CHLRE_08g378150v5 (Glucose-6-phosphate 1-dehydrogenase) in Chlamydomonas reinhardtii

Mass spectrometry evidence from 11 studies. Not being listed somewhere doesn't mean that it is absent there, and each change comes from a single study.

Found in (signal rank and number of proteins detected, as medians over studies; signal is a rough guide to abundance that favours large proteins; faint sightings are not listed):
• cultured cells: #1200 of 2700 (10 studies, middle half 1100 to 1400)

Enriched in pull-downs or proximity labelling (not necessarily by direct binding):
• anti-HA pull-downs of plastid ribosomes (uL5c-HA) from Chlamydomonas reinhardtii CC-1690 cells vs anti-HA pull-downs from Chlamydomonas reinhardtii CC-1690 cells without HA-tagged protein; uL5c-HA pull-down vs untagged control, both at 25 °C: 12-fold (n=3)
• anti-HA pull-downs of plastid ribosomes (uL5c-HA) from Chlamydomonas reinhardtii CC-1690 cells vs anti-HA pull-downs from Chlamydomonas reinhardtii CC-1690 cells without HA-tagged protein; uL5c-HA pull-down vs untagged control, both after 15 min at 40 °C: 3.9-fold (n=3)